# DNA-(apurinic or apyrimidinic site) endonuclease, chloroplastic (ARP), Arabidopsis thaliana

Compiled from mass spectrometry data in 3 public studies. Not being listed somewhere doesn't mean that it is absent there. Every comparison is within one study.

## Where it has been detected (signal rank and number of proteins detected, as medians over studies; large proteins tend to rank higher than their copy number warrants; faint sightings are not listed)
• seedling	rank 3700 of 5800 (1 study)
• seed	rank 5300 of 7800 (1 study)

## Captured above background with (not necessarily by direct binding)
• streptavidin pull-downs from 7-day-old Arabidopsis thaliana seedlings expressing TurboID-Venus-ROP6 vs streptavidin pull-downs from 7-day-old Arabidopsis thaliana seedlings expressing TurboID-YFP | TurboID-ROP6 pull-down vs TurboID-YFP alone, both mock-treated | 4.3-fold (n=3)
• streptavidin pull-downs from 7-day-old Arabidopsis thaliana seedlings expressing TurboID-Venus-ROP6 vs streptavidin pull-downs from 7-day-old Arabidopsis thaliana seedlings expressing TurboID-YFP | TurboID-ROP6 pull-down vs TurboID-YFP alone, both IAA-treated | 4.5-fold (n=3)